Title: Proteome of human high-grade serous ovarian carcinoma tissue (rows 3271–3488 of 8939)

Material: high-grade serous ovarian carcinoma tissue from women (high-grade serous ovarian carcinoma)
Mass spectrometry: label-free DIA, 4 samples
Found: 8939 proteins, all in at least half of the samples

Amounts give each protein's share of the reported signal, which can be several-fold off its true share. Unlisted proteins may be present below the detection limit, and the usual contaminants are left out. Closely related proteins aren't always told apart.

Rank,Gene,Protein name,Abundance (ppm)
3271,FNTA,Protein farnesyltransferase/geranylgeranyltransferase type-1 subunit alpha,33
3272,PUM3,Pumilio homolog 3,33
3273,CBL,E3 ubiquitin-protein ligase CBL,33
3274,MAP2K7,Dual specificity mitogen-activated protein kinase kinase 7,33
3275,MINK1,Misshapen-like kinase 1,33
3276,DENND2D,DENN domain-containing protein 2D,33
3277,EVPL,Envoplakin,33
3278,CHAMP1,Chromosome alignment-maintaining phosphoprotein 1,33
3279,EPB42,Protein 4.2,33
3280,UBE2R2,Ubiquitin-conjugating enzyme E2 R2,33
3281,YTHDF3,YTH domain-containing family protein 3,33
3282,RABIF,Guanine nucleotide exchange factor MSS4,33
3283,IGLV1-40,Immunoglobulin lambda variable 1-40,33
3284,ERAP2,Endoplasmic reticulum aminopeptidase 2,33
3285,NECAP1,Adaptin ear-binding coat-associated protein 1,33
3286,GOLT1B,Vesicle transport protein GOT1B,33
3287,MYD88,Myeloid differentiation primary response protein MyD88,33
3288,ATRIP,ATR-interacting protein,33
3289,CLPTM1,Putative lipid scramblase CLPTM1,33
3290,MMP14,Matrix metalloproteinase-14,33
3291,ISCU,Iron-sulfur cluster assembly enzyme ISCU,33
3292,OMA1,"Metalloendopeptidase OMA1, mitochondrial",33
3293,BCCIP,BRCA2 and CDKN1A-interacting protein,33
3294,RAB6B,Ras-related protein Rab-6B,33
3295,PM20D2,Xaa-Arg dipeptidase,33
3296,DIS3L2,DIS3-like exonuclease 2,33
3297,MRPL58,Large ribosomal subunit protein mL62,33
3298,FBXO22,F-box only protein 22,33
3299,MRPL3,Large ribosomal subunit protein uL3m,33
3300,PRKAB1,5'-AMP-activated protein kinase subunit beta-1,33
3301,RRM2B,Ribonucleoside-diphosphate reductase subunit M2 B,33
3302,ZFYVE19,Abscission/NoCut checkpoint regulator,33
3303,SLC30A1,Proton-coupled zinc antiporter SLC30A1,33
3304,SPPL2A,Signal peptide peptidase-like 2A,33
3305,EXOC5,Exocyst complex component 5,33
3306,DMAC2L,"ATP synthase subunit s, mitochondrial",33
3307,IFT25,Intraflagellar transport protein 25 homolog,33
3308,REEP3,Receptor expression-enhancing protein 3,33
3309,SYMPK,Symplekin,33
3310,MT-CYB,Cytochrome b,33
3311,GSK3B,Glycogen synthase kinase-3 beta,33
3312,CD276,CD276 antigen,33
3313,PIGS,GPI-anchor transamidase component PIGS,33
3314,POLDIP3,Polymerase delta-interacting protein 3,33
3315,GALT,Galactose-1-phosphate uridylyltransferase,33
3316,POGLUT1,Protein O-glucosyltransferase 1,33
3317,MTOR,Serine/threonine-protein kinase mTOR,33
3318,BNIP1,Vesicle transport protein SEC20,33
3319,PES1,Pescadillo homolog,33
3320,PHF6,PHD finger protein 6,33
3321,CETN2,Centrin-2,33
3322,RBBP5,Retinoblastoma-binding protein 5,33
3323,SERINC1,Serine incorporator 1,32
3324,SLC39A11,Zinc transporter ZIP11,32
3325,MFGE8,Lactadherin,32
3326,RBM27,RNA-binding protein 27,32
3327,RGS10,Regulator of G-protein signaling 10,32
3328,GYS1,"Glycogen [starch] synthase, muscle",32
3329,OSBPL3,Oxysterol-binding protein-related protein 3,32
3330,ECM1,Extracellular matrix protein 1,32
3331,NUP188,Nucleoporin NUP188,32
3332,CXADR,Coxsackievirus and adenovirus receptor,32
3333,WASL,Actin nucleation-promoting factor WASL,32
3334,TMTC3,Protein O-mannosyl-transferase TMTC3,32
3335,CDC42EP4,Cdc42 effector protein 4,32
3336,ACACA,Acetyl-CoA carboxylase 1,32
3337,PDLIM4,PDZ and LIM domain protein 4,32
3338,KIFBP,KIF-binding protein,32
3339,GOSR2,Golgi SNAP receptor complex member 2,32
3340,WNT6,Protein Wnt-6,32
3341,GTPBP4,GTP-binding protein 4,32
3342,HGH1,Protein HGH1 homolog,32
3343,CLPB,Mitochondrial disaggregase,32
3344,NDUFA4L2,NADH dehydrogenase [ubiquinone] 1 alpha subcomplex subunit 4-like 2,32
3345,UQCC1,Ubiquinol-cytochrome c reductase complex assembly factor 1,32
3346,GATAD2B,Transcriptional repressor p66-beta,32
3347,ASDURF,ASNSD1 upstream open reading frame protein,32
3348,CMTR1,Cap-specific mRNA (nucleoside-2'-O-)-methyltransferase 1,32
3349,DDX52,Probable ATP-dependent RNA helicase DDX52,32
3350,ACYP1,Acylphosphatase-1,32
3351,NES,Nestin,32
3352,PGK2,Phosphoglycerate kinase 2,32
3353,AGR2,Anterior gradient protein 2 homolog,32
3354,NUP58,Nucleoporin p58/p45,32
3355,RBBP6,E3 ubiquitin-protein ligase RBBP6,32
3356,SS18,Protein SSXT,32
3357,FRK,Tyrosine-protein kinase FRK,32
3358,TACO1,Translational activator of cytochrome c oxidase 1,32
3359,AGPAT1,1-acyl-sn-glycerol-3-phosphate acyltransferase alpha,32
3360,PLBD1,Phospholipase B-like 1,32
3361,APLP2,Amyloid beta precursor like protein 2,32
3362,EPN1,Epsin-1,32
3363,CXorf38,Uncharacterized protein CXorf38,32
3364,CES1,Liver carboxylesterase 1,32
3365,TTC9C,Tetratricopeptide repeat protein 9C,32
3366,RPAP3,RNA polymerase II-associated protein 3,32
3367,BLOC1S2,Biogenesis of lysosome-related organelles complex 1 subunit 2,32
3368,MRPL39,Large ribosomal subunit protein mL39,32
3369,PBX1,Pre-B-cell leukemia transcription factor 1,32
3370,SNAPIN,SNARE-associated protein Snapin,32
3371,GAK,Cyclin-G-associated kinase,32
3372,CBX5,Chromobox protein homolog 5,32
3373,ARIH1,E3 ubiquitin-protein ligase ARIH1,32
3374,MT-ND5,NADH-ubiquinone oxidoreductase chain 5,32
3375,POLR2F,"DNA-directed RNA polymerases I, II, and III subunit RPABC2",32
3376,RRM1,Ribonucleoside-diphosphate reductase large subunit,32
3377,POLR2C,DNA-directed RNA polymerase II subunit RPB3,32
3378,ZNF512,Zinc finger protein 512,32
3379,AGO1,Protein argonaute-1,32
3380,CAMSAP1,Calmodulin-regulated spectrin-associated protein 1,32
3381,NEK7,Serine/threonine-protein kinase Nek7,32
3382,IGBP1,Immunoglobulin-binding protein 1,32
3383,NUMB,Protein numb homolog,32
3384,AKAP1,"A-kinase anchor protein 1, mitochondrial",32
3385,SCD5,Stearoyl-CoA desaturase 5,32
3386,DDI2,Protein DDI1 homolog 2,32
3387,GPC4,Glypican-4,32
3388,PXDN,Peroxidasin homolog,32
3389,DCAF7,DDB1- and CUL4-associated factor 7,32
3390,LRRC57,Leucine-rich repeat-containing protein 57,31
3391,CLIP1,CAP-Gly domain-containing linker protein 1,31
3392,SEC24B,Protein transport protein Sec24B,31
3393,AUH,"Methylglutaconyl-CoA hydratase, mitochondrial",31
3394,USP15,Ubiquitin carboxyl-terminal hydrolase 15,31
3395,EMC8,ER membrane protein complex subunit 8,31
3396,MYH11,Myosin-11,31
3397,UBXN7,UBX domain-containing protein 7,31
3398,C12orf57,Protein C10,31
3399,RNF114,E3 ubiquitin-protein ligase RNF114,31
3400,CRYZL1,Quinone oxidoreductase-like protein 1,31
3401,DNAJC7,DnaJ homolog subfamily C member 7,31
3402,MRPS31,Small ribosomal subunit protein mS31,31
3403,MICALL1,MICAL-like protein 1,31
3404,PPP1R11,E3 ubiquitin-protein ligase PPP1R11,31
3405,GLDC,"Glycine dehydrogenase (decarboxylating), mitochondrial",31
3406,GALNT12,Polypeptide N-acetylgalactosaminyltransferase 12,31
3407,MT-ND4,NADH-ubiquinone oxidoreductase chain 4,31
3408,RRP1,Ribosomal RNA processing protein 1 homolog A,31
3409,EXOSC6,Exosome complex component MTR3,31
3410,PSMG2,Proteasome assembly chaperone 2,31
3411,ANK2,Ankyrin-2,31
3412,MDN1,Midasin,31
3413,HIP1,Huntingtin-interacting protein 1,31
3414,HSPA2,Heat shock-related 70 kDa protein 2,31
3415,BLOC1S3,Biogenesis of lysosome-related organelles complex 1 subunit 3,31
3416,ARHGAP5,Rho GTPase-activating protein 5,31
3417,TRIM47,E3 ubiquitin-protein ligase TRIM47,31
3418,MTHFS,5-formyltetrahydrofolate cyclo-ligase,31
3419,CUTC,Copper homeostasis protein cutC homolog,31
3420,RTL8C,Retrotransposon Gag-like protein 8C,31
3421,APP,Amyloid-beta precursor protein,31
3422,HID1,Protein HID1,31
3423,DSC2,Desmocollin-2,31
3424,PKP4,Plakophilin-4,31
3425,PARP14,Protein mono-ADP-ribosyltransferase PARP14,31
3426,CREG1,Protein CREG1,31
3427,IGKV1-27,Immunoglobulin kappa variable 1-27,31
3428,EMC3,ER membrane protein complex subunit 3,31
3429,CSTF1,Cleavage stimulation factor subunit 1,31
3430,EDC3,Enhancer of mRNA-decapping protein 3,31
3431,SLPI,Antileukoproteinase,31
3432,B4GALT5,"Beta-1,4-galactosyltransferase 5",31
3433,VPS39,Vam6/Vps39-like protein,31
3434,CAVIN2,Caveolae-associated protein 2,31
3435,MIEF1,Mitochondrial dynamics protein MIEF1,31
3436,PDS5B,Sister chromatid cohesion protein PDS5 homolog B,31
3437,ARHGEF6,Rho guanine nucleotide exchange factor 6,31
3438,GTF3C5,General transcription factor 3C polypeptide 5,31
3439,WIPF1,WAS/WASL-interacting protein family member 1,31
3440,HSPA6,Heat shock 70 kDa protein 6,31
3441,GON7,EKC/KEOPS complex subunit GON7,31
3442,TRA2A,Transformer-2 protein homolog alpha,31
3443,SLC7A5P1,Putative L-type amino acid transporter 1-like protein MLAS,31
3444,LACTB2,Endoribonuclease LACTB2,31
3445,EXOC1,Exocyst complex component 1,31
3446,USP10,Ubiquitin carboxyl-terminal hydrolase 10,31
3447,PCYT2,Ethanolamine-phosphate cytidylyltransferase,31
3448,PSMG1,Proteasome assembly chaperone 1,31
3449,PARN,Poly(A)-specific ribonuclease PARN,31
3450,POLR1C,DNA-directed RNA polymerases I and III subunit RPAC1,31
3451,LARP7,La-related protein 7,31
3452,ARHGEF1,Rho guanine nucleotide exchange factor 1,31
3453,GYPA,Glycophorin-A,31
3454,MACROH2A2,Core histone macro-H2A.2,31
3455,CBFB,Core-binding factor subunit beta,31
3456,C4BPB,C4b-binding protein beta chain,31
3457,PRPSAP1,Phosphoribosyl pyrophosphate synthase-associated protein 1,31
3458,PLIN2,Perilipin-2,31
3459,CCNY,Cyclin-Y,31
3460,SMARCE1,SWI/SNF-related matrix-associated actin-dependent regulator of chromatin subfamily E member 1,31
3461,NHLRC2,NHL repeat-containing protein 2,30
3462,SCRN2,Secernin-2,30
3463,PRKCA,Protein kinase C alpha type,30
3464,TMEM70,"Transmembrane protein 70, mitochondrial",30
3465,RETREG3,Reticulophagy regulator 3,30
3466,KANK2,KN motif and ankyrin repeat domain-containing protein 2,30
3467,MSTO1,Protein misato homolog 1,30
3468,ATP6V1F,V-type proton ATPase subunit F,30
3469,PTPRE,Receptor-type tyrosine-protein phosphatase epsilon,30
3470,TXNL4A,Thioredoxin-like protein 4A,30
3471,SCAF1,"Splicing factor, arginine/serine-rich 19",30
3472,CDH3,Cadherin-3,30
3473,SLTM,SAFB-like transcription modulator,30
3474,TTN,Titin,30
3475,YIPF3,Protein YIPF3,30
3476,ATP2C1,Calcium-transporting ATPase type 2C member 1,30
3477,OSBP2,Oxysterol-binding protein 2,30
3478,ZC3H14,Zinc finger CCCH domain-containing protein 14,30
3479,DIS3,Exosome complex exonuclease RRP44,30
3480,B4GALT1,"Beta-1,4-galactosyltransferase 1",30
3481,STAMBP,STAM-binding protein,30
3482,RHOT1,Mitochondrial Rho GTPase 1,30
3483,ITGA1,Integrin alpha-1,30
3484,GMFG,Glia maturation factor gamma,30
3485,SCAF4,SR-related and CTD-associated factor 4,30
3486,EIF2B2,Translation initiation factor eIF2B subunit beta,30
3487,DMAP1,DNA methyltransferase 1-associated protein 1,30
3488,CTSG,Cathepsin G,30